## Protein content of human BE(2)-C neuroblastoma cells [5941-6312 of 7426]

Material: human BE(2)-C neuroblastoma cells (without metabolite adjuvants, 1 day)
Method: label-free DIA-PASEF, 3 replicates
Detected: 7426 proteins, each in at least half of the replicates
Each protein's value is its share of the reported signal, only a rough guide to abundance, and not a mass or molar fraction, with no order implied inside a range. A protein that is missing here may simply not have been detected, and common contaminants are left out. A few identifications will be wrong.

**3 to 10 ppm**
ABCG1 (ATP-binding cassette sub-family G member 1) [P45844]
ABHD6 (Monoacylglycerol lipase ABHD6) [Q9BV23]
ABL2 (Tyrosine-protein kinase ABL2) [P42684]
ABR (Active breakpoint cluster region-related protein) [Q12979]
ABRAXAS1 (BRCA1-A complex subunit Abraxas 1) [Q6UWZ7]
ACTL6B (Actin-like protein 6B) [O94805]
ACYP2 (Acylphosphatase-2) [P14621]
ADAT1 (tRNA-specific adenosine deaminase 1) [Q9BUB4]
AGGF1 (Angiogenic factor with G patch and FHA domains 1) [Q8N302]
ALG6 (Dolichyl pyrophosphate Man9GlcNAc2 alpha-1,3-glucosyltransferase) [Q9Y672]
AMOTL1 (Angiomotin-like protein 1) [Q8IY63]
ANKRD40 (Ankyrin repeat domain-containing protein 40) [Q6AI12]
AP1G2 (AP-1 complex subunit gamma-like 2) [O75843]
AP1S2 (AP-1 complex subunit sigma-2) [P56377]
AP4B1 (AP-4 complex subunit beta-1) [Q9Y6B7]
AP4E1 (AP-4 complex subunit epsilon-1) [Q9UPM8]
AP4M1 (AP-4 complex subunit mu-1) [O00189]
ARHGAP26 (Rho GTPase-activating protein 26) [Q9UNA1]
ARHGAP36 (Rho GTPase-activating protein 36) [Q6ZRI8]
ARHGEF40 (Rho guanine nucleotide exchange factor 40) [Q8TER5]
ARID4A (AT-rich interactive domain-containing protein 4A) [P29374]
ARL15 (ADP-ribosylation factor-like protein 15) [Q9NXU5]
ARMH3 (Armadillo-like helical domain-containing protein 3) [Q5T2E6]
ASH1L (Histone-lysine N-methyltransferase ASH1L) [Q9NR48]
ASMTL (Probable bifunctional dTTP/UTP pyrophosphatase/methyltransferase protein) [O95671]
ATF6 (Cyclic AMP-dependent transcription factor ATF-6 alpha) [P18850]
B3GLCT (Beta-1,3-glucosyltransferase) [Q6Y288]
B4GALNT1 (Beta-1,4 N-acetylgalactosaminyltransferase 1) [Q00973]
B4GALT3 (Beta-1,4-galactosyltransferase 3) [O60512]
B4GALT4 (Beta-1,4-galactosyltransferase 4) [O60513]
BAD (Bcl2-associated agonist of cell death) [Q92934]
BCAS3 (BCAS3 microtubule associated cell migration factor) [Q9H6U6]
BCL11A (BCL11 transcription factor A) [Q9H165]
BCLAF3 (BCLAF1 and THRAP3 family member 3) [A2AJT9]
BECN1 (Beclin-1) [Q14457]
BLOC1S1 (Biogenesis of lysosome-related organelles complex 1 subunit 1) [P78537]
BLOC1S6 (Biogenesis of lysosome-related organelles complex 1 subunit 6) [Q9UL45]
BLTP3B (Bridge-like lipid transfer protein family member 3B) [A0JNW5]
BLVRB (Flavin reductase (NADPH)) [P30043]
BNIP3L (BCL2/adenovirus E1B 19 kDa protein-interacting protein 3-like) [O60238]
BRIP1 (Fanconi anemia group J protein) [Q9BX63]
BRMS1L (Breast cancer metastasis-suppressor 1-like protein) [Q5PSV4]
BRWD3 (Bromodomain and WD repeat-containing protein 3) [Q6RI45]
C1orf198 (Uncharacterized protein C1orf198) [Q9H425]
C1orf43 (Protein C1orf43) [Q9BWL3]
C9orf72 (Guanine nucleotide exchange factor C9orf72) [Q96LT7]
CALCOCO1 (Calcium-binding and coiled-coil domain-containing protein 1) [Q9P1Z2]
CAMKK1 (Calcium/calmodulin-dependent protein kinase kinase 1) [Q8N5S9]
CBFA2T2 (Protein CBFA2T2) [O43439]
CCM2 (Cerebral cavernous malformations 2 protein) [Q9BSQ5]
CCNDBP1 (Cyclin-D1-binding protein 1) [O95273]
CCNL1 (Cyclin-L1) [Q9UK58]
CCNL2 (Cyclin-L2) [Q96S94]
CDC20 (Cell division cycle protein 20 homolog) [Q12834]
CDK16 (Cyclin-dependent kinase 16) [Q00536]
CDK19 (Cyclin-dependent kinase 19) [Q9BWU1]
CDR2L (Cerebellar degeneration-related protein 2-like) [Q86X02]
CENATAC (Centrosomal AT-AC splicing factor) [Q86UT8]
CENPI (Centromere protein I) [Q92674]
CENPK (Centromere protein K) [Q9BS16]
CENPT (Centromere protein T) [Q96BT3]
CENPU (Centromere protein U) [Q71F23]
CEP131 (Centrosomal protein of 131 kDa) [Q9UPN4]
CEP192 (Centrosomal protein of 192 kDa) [Q8TEP8]
CEP250 (Centrosome-associated protein CEP250) [Q9BV73]
CETN3 (Centrin-3) [O15182]
CHAC2 (Glutathione-specific gamma-glutamylcyclotransferase 2) [Q8WUX2]
CHD6 (Chromodomain-helicase-DNA-binding protein 6) [Q8TD26]
CHMP2B (Charged multivesicular body protein 2b) [Q9UQN3]
CIC (Protein capicua homolog) [Q96RK0]
CLCN6 (H(+)/Cl(-) exchange transporter 6) [P51797]
CLIP2 (CAP-Gly domain-containing linker protein 2) [Q9UDT6]
CLYBL (Citramalyl-CoA lyase, mitochondrial) [Q8N0X4]
COL1A1 (Collagen alpha-1(I) chain) [P02452]
COMMD10 (COMM domain-containing protein 10) [Q9Y6G5]
COMMD7 (COMM domain-containing protein 7) [Q86VX2]
COMMD9 (COMM domain-containing protein 9) [Q9P000]
CRADD (Death domain-containing protein CRADD) [P78560]
CRISPLD1 (Cysteine-rich secretory protein LCCL domain-containing 1) [Q9H336]
CROT (Peroxisomal carnitine O-octanoyltransferase) [Q9UKG9]
CRTC2 (CREB-regulated transcription coactivator 2) [Q53ET0]
CTDSP1 (Carboxy-terminal domain RNA polymerase II polypeptide A small phosphatase 1) [Q9GZU7]
CTHRC1 (Collagen triple helix repeat-containing protein 1) [Q96CG8]
CWF19L2 (CWF19-like protein 2) [Q2TBE0]
CXorf38 (Uncharacterized protein CXorf38) [Q8TB03]
CYB5R4 (Cytochrome b5 reductase 4) [Q7L1T6]
DAG1 (Dystroglycan 1) [Q14118]
DCUN1D3 (DCN1-like protein 3) [Q8IWE4]
DDB2 (DNA damage-binding protein 2) [Q92466]
DENND10 (DENN domain-containing protein 10) [Q8TCE6]
DGLUCY (D-glutamate cyclase, mitochondrial) [Q7Z3D6]
DHX34 (Probable ATP-dependent RNA helicase DHX34) [Q14147]
DLX6 (Homeobox protein DLX-6) [P56179]
DNAJC16 (DnaJ homolog subfamily C member 16) [Q9Y2G8]
DOP1A (Protein DOP1A) [Q5JWR5]
DVL2 (Segment polarity protein dishevelled homolog DVL-2) [O14641]
DYNLT3 (Dynein light chain Tctex-type 3) [P51808]
E2F6 (Transcription factor E2F6) [O75461]
EAPP (E2F-associated phosphoprotein) [Q56P03]
EHBP1 (EH domain-binding protein 1) [Q8NDI1]
EHHADH (Peroxisomal bifunctional enzyme) [Q08426]
EIF4EBP2 (Eukaryotic translation initiation factor 4E-binding protein 2) [Q13542]
ELAPOR2 (Endosome/lysosome-associated apoptosis and autophagy regulator family member 2) [A8MWY0]
ELP5 (Elongator complex protein 5) [Q8TE02]
EML3 (Echinoderm microtubule-associated protein-like 3) [Q32P44]
ENGASE (Cytosolic endo-beta-N-acetylglucosaminidase) [Q8NFI3]
EPC1 (Enhancer of polycomb homolog 1) [Q9H2F5]
EPC2 (Enhancer of polycomb homolog 2) [Q52LR7]
EPHB2 (Ephrin type-B receptor 2) [P29323]
EPM2AIP1 (EPM2A-interacting protein 1) [Q7L775]
EPN3 (Epsin-3) [Q9H201]
EPPK1 (Epiplakin) [P58107]
ERCC8 (DNA excision repair protein ERCC-8) [Q13216]
F13A1 (Coagulation factor XIII A chain) [P00488]
FAM171A2 (Protein FAM171A2) [A8MVW0]
FAM193A (Protein FAM193A) [P78312]
FANCB (Fanconi anemia group B protein) [Q8NB91]
FBXO17 (F-box only protein 17) [Q96EF6]
FBXO21 (F-box only protein 21) [O94952]
FBXO42 (F-box only protein 42) [Q6P3S6]
FBXW9 (F-box/WD repeat-containing protein 9) [Q5XUX1]
FER (Tyrosine-protein kinase Fer) [P16591]
FGF2 (Fibroblast growth factor 2) [P09038]
FKRP (Ribitol 5-phosphate transferase FKRP) [Q9H9S5]
FOXJ3 (Forkhead box protein J3) [Q9UPW0]
FUCA2 (Plasma alpha-L-fucosidase) [Q9BTY2]
FZD2 (Frizzled-2) [Q14332]
GALNT11 (Polypeptide N-acetylgalactosaminyltransferase 11) [Q8NCW6]
GALNT14 (Polypeptide N-acetylgalactosaminyltransferase 14) [Q96FL9]
GATA4 (Transcription factor GATA-4) [P43694]
GCC1 (GRIP and coiled-coil domain-containing protein 1) [Q96CN9]
GCC2 (GRIP and coiled-coil domain-containing protein 2) [Q8IWJ2]
GEMIN7 (Gem-associated protein 7) [Q9H840]
GEN1 (Flap endonuclease GEN homolog 1) [Q17RS7]
GLRX (Glutaredoxin-1) [P35754]
GLTP (Glycolipid transfer protein) [Q9NZD2]
GMEB1 (Glucocorticoid modulatory element-binding protein 1) [Q9Y692]
GNB1L (Guanine nucleotide-binding protein subunit beta-like protein 1) [Q9BYB4]
GNG2 (Guanine nucleotide-binding protein G(I)/G(S)/G(O) subunit gamma-2) [P59768]
GNG4 (Guanine nucleotide-binding protein G(I)/G(S)/G(O) subunit gamma-4) [P50150]
GRK5 (G protein-coupled receptor kinase 5) [P34947]
GSTCD (Glutathione S-transferase C-terminal domain-containing protein) [Q8NEC7]
GXYLT1 (Glucoside xylosyltransferase 1) [Q4G148]
H6PD (GDH/6PGL endoplasmic bifunctional protein) [O95479]
HAUS3 (HAUS augmin-like complex subunit 3) [Q68CZ6]
HDAC7 (Histone deacetylase 7) [Q8WUI4]
HDAC8 (Histone deacetylase 8) [Q9BY41]
HEXIM1 (Protein HEXIM1) [O94992]
HLCS (Biotin--protein ligase) [P50747]
HOXC6 (Homeobox protein Hox-C6) [P09630]
HPCAL4 (Hippocalcin-like protein 4) [Q9UM19]
HUS1 (Checkpoint protein HUS1) [O60921]
IFRD2 (Interferon-related developmental regulator 2) [Q12894]
IFT172 (Intraflagellar transport protein 172 homolog) [Q9UG01]
IFT22 (Intraflagellar transport protein 22 homolog) [Q9H7X7]
IFT56 (Intraflagellar transport protein 56) [A0AVF1]
IFT70A (Intraflagellar transport protein 70A) [Q86WT1]
IL6ST (Interleukin-6 receptor subunit beta) [P40189]
ING1 (Inhibitor of growth protein 1) [Q9UK53]
INO80 (Chromatin-remodeling ATPase INO80) [Q9ULG1]
INPP5K (Inositol polyphosphate 5-phosphatase K) [Q9BT40]
IQSEC1 (IQ motif and SEC7 domain-containing protein 1) [Q6DN90]
JAK1 (Tyrosine-protein kinase JAK1) [P23458]
JAKMIP1 (Janus kinase and microtubule-interacting protein 1) [Q96N16]
KAT2A (Histone acetyltransferase KAT2A) [Q92830]
KBTBD4 (Kelch repeat and BTB domain-containing protein 4) [Q9NVX7]
KCNH2 (Voltage-gated inwardly rectifying potassium channel KCNH2) [Q12809]
KCTD1 (BTB/POZ domain-containing protein KCTD1) [Q719H9]
KDM5D (Lysine-specific demethylase 5D) [Q9BY66]
KDM6A (Lysine-specific demethylase 6A) [O15550]
KHNYN (Protein KHNYN) [O15037]
KIF13B (Kinesin-like protein KIF13B) [Q9NQT8]
KLHL7 (Kelch-like protein 7) [Q8IXQ5]
KMT2C (Histone-lysine N-methyltransferase 2C) [Q8NEZ4]
L3MBTL3 (Lethal(3)malignant brain tumor-like protein 3) [Q96JM7]
LCORL (Ligand-dependent nuclear receptor corepressor-like protein) [Q8N3X6]
LIX1L (LIX1-like protein) [Q8IVB5]
LMCD1 (LIM and cysteine-rich domains protein 1) [Q9NZU5]
LONRF2 (LON peptidase N-terminal domain and RING finger protein 2) [Q1L5Z9]
LRP4 (Low-density lipoprotein receptor-related protein 4) [O75096]
LRR1 (Leucine-rich repeat protein 1) [Q96L50]
LZTS1 (Leucine zipper putative tumor suppressor 1) [Q9Y250]
MAN2A2 (Alpha-mannosidase 2x) [P49641]
MANEAL (Glycoprotein endo-alpha-1,2-mannosidase-like protein) [Q5VSG8]
MANSC1 (MANSC domain-containing protein 1) [Q9H8J5]
MAP2K3 (Dual specificity mitogen-activated protein kinase kinase 3) [P46734]
MAP6 (Microtubule-associated protein 6) [Q96JE9]
MAPK10 (Mitogen-activated protein kinase 10) [P53779]
MAST1 (Microtubule-associated serine/threonine-protein kinase 1) [Q9Y2H9]
MBTPS1 (Membrane-bound transcription factor site-1 protease) [Q14703]
MBTPS2 (Membrane-bound transcription factor site-2 protease) [O43462]
MED13 (Mediator of RNA polymerase II transcription subunit 13) [Q9UHV7]
MED30 (Mediator of RNA polymerase II transcription subunit 30) [Q96HR3]
MFSD8 (Major facilitator superfamily domain-containing protein 8) [Q8NHS3]
MGAT4B (Alpha-1,3-mannosyl-glycoprotein 4-beta-N-acetylglucosaminyltransferase B) [Q9UQ53]
MIER1 (Mesoderm induction early response protein 1) [Q8N108]
MMS22L (Protein MMS22-like) [Q6ZRQ5]
MND1 (Meiotic nuclear division protein 1 homolog) [Q9BWT6]
MOB2 (MOB kinase activator 2) [Q70IA6]
MSL2 (E3 ubiquitin-protein ligase MSL2) [Q9HCI7]
MSRA (Mitochondrial peptide methionine sulfoxide reductase) [Q9UJ68]
MUL1 (Mitochondrial ubiquitin ligase activator of NFKB 1) [Q969V5]
MYD88 (Myeloid differentiation primary response protein MyD88) [Q99836]
MYO18A (Unconventional myosin-XVIIIa) [Q92614]
N4BP2 (NEDD4-binding protein 2) [Q86UW6]
NADK (NAD kinase) [O95544]
NARF (Nuclear prelamin A recognition factor) [Q9UHQ1]
NCOA1 (Nuclear receptor coactivator 1) [Q15788]
NCR3LG1 (Natural cytotoxicity triggering receptor 3 ligand 1) [Q68D85]
NDE1 (Nuclear distribution protein nudE homolog 1) [Q9NXR1]
NETO2 (Neuropilin and tolloid-like protein 2) [Q8NC67]
NEURL4 (Neuralized-like protein 4) [Q96JN8]
NFATC3 (Nuclear factor of activated T-cells, cytoplasmic 3) [Q12968]
NHLRC3 (NHL repeat-containing protein 3) [Q5JS37]
NKAP (NF-kappa-B-activating protein) [Q8N5F7]
NMNAT1 (Nicotinamide/nicotinic acid mononucleotide adenylyltransferase 1) [Q9HAN9]
NMRAL1 (NmrA-like family domain-containing protein 1) [Q9HBL8]
NR2C2 (Nuclear receptor subfamily 2 group C member 2) [P49116]
NRIP1 (Nuclear receptor-interacting protein 1) [P48552]
NSUN3 (tRNA (cytosine(34)-C(5))-methyltransferase, mitochondrial) [Q9H649]
PALMD (Palmdelphin) [Q9NP74]
PBXIP1 (Pre-B-cell leukemia transcription factor-interacting protein 1) [Q96AQ6]
PCBP4 (Poly(rC)-binding protein 4) [P57723]
PCGF6 (Polycomb group RING finger protein 6) [Q9BYE7]
PCOLCE2 (Procollagen C-endopeptidase enhancer 2) [Q9UKZ9]
PDE4DIP (Myomegalin) [Q5VU43]
PDP2 ([Pyruvate dehydrogenase [acetyl-transferring]]-phosphatase 2, mitochondrial) [Q9P2J9]
PDZD8 (PDZ domain-containing protein 8) [Q8NEN9]
PEX13 (Peroxisomal membrane protein PEX13) [Q92968]
PHAF1 (Phagosome assembly factor 1) [Q9BSU1]
PI4K2B (Phosphatidylinositol 4-kinase type 2-beta) [Q8TCG2]
PIAS2 (E3 SUMO-protein ligase PIAS2) [O75928]
PIBF1 (Progesterone-induced-blocking factor 1) [Q8WXW3]
PIGG (GPI ethanolamine phosphate transferase 2, catalytic subunit) [Q5H8A4]
PIK3C2B (Phosphatidylinositol 4-phosphate 3-kinase C2 domain-containing subunit beta) [O00750]
PLA2G15 (Lysosomal phospholipase A and acyltransferase) [Q8NCC3]
PLCD4 (1-phosphatidylinositol 4,5-bisphosphate phosphodiesterase delta-4) [Q9BRC7]
PLEKHA1 (Pleckstrin homology domain-containing family A member 1) [Q9HB21]
PLEKHJ1 (Pleckstrin homology domain-containing family J member 1) [Q9NW61]
PLGRKT (Plasminogen receptor (KT)) [Q9HBL7]
PLXNA3 (Plexin-A3) [P51805]
PNMA2 (Paraneoplastic antigen Ma2) [Q9UL42]
POGK (Pogo transposable element with KRAB domain) [Q9P215]
PON2 (Serum paraoxonase/arylesterase 2) [Q15165]
PRDM10 (PR domain zinc finger protein 10) [Q9NQV6]
PRDM2 (PR domain zinc finger protein 2) [Q13029]
PRKD2 (Serine/threonine-protein kinase D2) [Q9BZL6]
PROSER1 (Proline and serine-rich protein 1) [Q86XN7]
PRPF18 (Pre-mRNA-splicing factor 18) [Q99633]
PRR14 (Proline-rich protein 14) [Q9BWN1]
PRR14L (Protein PRR14L) [Q5THK1]
PXK (PX domain-containing protein kinase-like protein) [Q7Z7A4]
PXN (Paxillin) [P49023]
PYROXD1 (Pyridine nucleotide-disulfide oxidoreductase domain-containing protein 1) [Q8WU10]
RAD17 (Cell cycle checkpoint protein RAD17) [O75943]
RAD9A (Cell cycle checkpoint control protein RAD9A) [Q99638]
RAP1GAP (Rap1 GTPase-activating protein 1) [P47736]
RAPGEF2 (Rap guanine nucleotide exchange factor 2) [Q9Y4G8]
RBM38 (RNA-binding protein 38) [Q9H0Z9]
RBMS3 (RNA-binding motif, single-stranded-interacting protein 3) [Q6XE24]
RC3H2 (Roquin-2) [Q9HBD1]
RCN3 (Reticulocalbin-3) [Q96D15]
REEP2 (Receptor expression-enhancing protein 2) [Q9BRK0]
RGL2 (Ral guanine nucleotide dissociation stimulator-like 2) [O15211]
RGP1 (RAB6A-GEF complex partner protein 2) [Q92546]
RHOG (Rho-related GTP-binding protein RhoG) [P84095]
RIMOC1 (RAB7A-interacting MON1-CCZ1 complex subunit 1) [A6NDU8]
RIOK3 (Serine/threonine-protein kinase RIO3) [O14730]
RLF (Zinc finger protein Rlf) [Q13129]
RMC1 (Regulator of MON1-CCZ1 complex) [Q96DM3]
RMDN2 (Regulator of microtubule dynamics protein 2) [Q96LZ7]
RNASEL (2-5A-dependent ribonuclease) [Q05823]
RNF31 (E3 ubiquitin-protein ligase RNF31) [Q96EP0]
ROCK1 (Rho-associated protein kinase 1) [Q13464]
RXRA (Retinoic acid receptor RXR-alpha) [P19793]
S100A9 (Protein S100-A9) [P06702]
SAC3D1 (SAC3 domain-containing protein 1) [A6NKF1]
SCAP (Sterol regulatory element-binding protein cleavage-activating protein) [Q12770]
SCYL3 (Protein-associating with the carboxyl-terminal domain of ezrin) [Q8IZE3]
SECISBP2L (Selenocysteine insertion sequence-binding protein 2-like) [Q93073]
SENP2 (Sentrin-specific protease 2) [Q9HC62]
SESN2 (Sestrin-2) [P58004]
SETD2 (Histone-lysine N-methyltransferase SETD2) [Q9BYW2]
SETX (Probable helicase senataxin) [Q7Z333]
SH2B1 (SH2B adapter protein 1) [Q9NRF2]
SIAE (Sialate O-acetylesterase) [Q9HAT2]
SKA1 (SKA complex subunit 1) [Q96BD8]
SKA2 (Spindle and kinetochore-associated protein 2) [Q8WVK7]
SKA3 (Spindle and kinetochore-associated protein 3) [Q8IX90]
SLC27A1 (Long-chain fatty acid transport protein 1) [Q6PCB7]
SLC39A11 (Zinc transporter ZIP11) [Q8N1S5]
SLC8A1 (Sodium/calcium exchanger 1) [P32418]
SLC9A6 (Sodium/hydrogen exchanger 6) [Q92581]
SLIT3 (Slit homolog 3 protein) [O75094]
SMIM26 (Small integral membrane protein 26) [A0A096LP01]
SNAPIN (SNARE-associated protein Snapin) [O95295]
SNX8 (Sorting nexin-8) [Q9Y5X2]
SORBS3 (Vinexin) [O60504]
SPOP (Speckle-type POZ protein) [O43791]
SPRYD3 (SPRY domain-containing protein 3) [Q8NCJ5]
SRXN1 (Sulfiredoxin-1) [Q9BYN0]
STX2 (Syntaxin-2) [P32856]
SUGCT (Succinyl-CoA:glutarate CoA-transferase) [Q9HAC7]
SUV39H2 (Histone-lysine N-methyltransferase SUV39H2) [Q9H5I1]
SYNGR3 (Synaptogyrin-3) [O43761]
SZRD1 (SUZ RNA-binding domain-containing) [Q7Z422]
TADA1 (Transcriptional adapter 1) [Q96BN2]
TAF3 (Transcription initiation factor TFIID subunit 3) [Q5VWG9]
TANK (TRAF family member-associated NF-kappa-B activator) [Q92844]
TAOK2 (Serine/threonine-protein kinase TAO2) [Q9UL54]
TAX1BP1 (Tax1-binding protein 1) [Q86VP1]
TBC1D22A (TBC1 domain family member 22A) [Q8WUA7]
TCP11L1 (T-complex protein 11-like protein 1) [Q9NUJ3]
TEAD3 (Transcriptional enhancer factor TEF-5) [Q99594]
TGFB1I1 (Transforming growth factor beta-1-induced transcript 1 protein) [O43294]
TMEM135 (Transmembrane protein 135) [Q86UB9]
TMEM169 (Transmembrane protein 169) [Q96HH4]
TMEM63B (Mechanosensitive cation channel TMEM63B) [Q5T3F8]
TNS1 (Tensin-1) [Q9HBL0]
TOM1L2 (TOM1-like protein 2) [Q6ZVM7]
TOMM40L (Mitochondrial import receptor subunit TOM40B) [Q969M1]
TONSL (Tonsoku-like protein) [Q96HA7]
TOX (Thymocyte selection-associated high mobility group box protein TOX) [O94900]
TRAF7 (E3 ubiquitin-protein ligase TRAF7) [Q6Q0C0]
TRAPPC2 (Trafficking protein particle complex subunit 2) [P0DI81]
TRIM56 (E3 ubiquitin-protein ligase TRIM56) [Q9BRZ2]
TRIM59 (Tripartite motif-containing protein 59) [Q8IWR1]
TRIOBP (TRIO and F-actin-binding protein) [Q9H2D6]
TRMT10A (tRNA methyltransferase 10 homolog A) [Q8TBZ6]
TRMT13 (tRNA:m(4)X modification enzyme TRM13 homolog) [Q9NUP7]
TRPM7 (Transient receptor potential cation channel subfamily M member 7) [Q96QT4]
TSEN2 (tRNA-splicing endonuclease subunit Sen2) [Q8NCE0]
TSEN54 (tRNA-splicing endonuclease subunit Sen54) [Q7Z6J9]
TTPAL (Alpha-tocopherol transfer protein-like) [Q9BTX7]
TULP3 (Tubby-related protein 3) [O75386]
TUT1 (Speckle targeted PIP5K1A-regulated poly(A) polymerase) [Q9H6E5]
TXNIP (Thioredoxin-interacting protein) [Q9H3M7]
TYSND1 (Peroxisomal leader peptide-processing protease) [Q2T9J0]
TYW3 (tRNA wybutosine-synthesizing protein 3 homolog) [Q6IPR3]
UBE2J2 (Ubiquitin-conjugating enzyme E2 J2) [Q8N2K1]
UBL7 (Ubiquitin-like protein 7) [Q96S82]
UBN1 (Ubinuclein-1) [Q9NPG3]
UBR3 (E3 ubiquitin-protein ligase UBR3) [Q6ZT12]
UCK1 (Uridine-cytidine kinase 1) [Q9HA47]
USP20 (Ubiquitin carboxyl-terminal hydrolase 20) [Q9Y2K6]
USP42 (Ubiquitin carboxyl-terminal hydrolase 42) [Q9H9J4]
VANGL2 (Vang-like protein 2) [Q9ULK5]
WDR19 (WD repeat-containing protein 19) [Q8NEZ3]
WDR24 (GATOR2 complex protein WDR24) [Q96S15]
WHR1 (Winged helix repair factor 1) [P49842]
WIPF1 (WAS/WASL-interacting protein family member 1) [O43516]
XRCC3 (DNA repair protein XRCC3) [O43542]
YIF1B (Protein YIF1B) [Q5BJH7]
ZBTB1 (Zinc finger and BTB domain-containing protein 1) [Q9Y2K1]
ZBTB43 (Zinc finger and BTB domain-containing protein 43) [O43298]
ZC3H6 (Zinc finger CCCH domain-containing protein 6) [P61129]
ZCCHC17 (Zinc finger CCHC domain-containing protein 17) [Q9NP64]
ZDHHC13 (Palmitoyltransferase ZDHHC13) [Q8IUH4]
ZDHHC3 (Palmitoyltransferase ZDHHC3) [Q9NYG2]
ZFP36L2 (mRNA decay activator protein ZFP36L2) [P47974]
ZFP64 (Zinc finger protein 64) [Q9NTW7]
ZFPM1 (Zinc finger protein ZFPM1) [Q8IX07]
ZFX (Zinc finger X-chromosomal protein) [P17010]
ZNF143 (Zinc finger protein 143) [P52747]
ZNF3 (Zinc finger protein 3) [P17036]
ZNF358 (Zinc finger protein 358) [Q9NW07]
ZNF536 (Zinc finger protein 536) [O15090]
ZNF574 (Zinc finger protein 574) [Q6ZN55]
ZNF655 (Zinc finger protein 655) [Q8N720]
ZNF740 (Zinc finger protein 740) [Q8NDX6]
ZNF76 (Zinc finger protein 76) [P36508]
ZSWIM8 (Zinc finger SWIM domain-containing protein 8) [A7E2V4]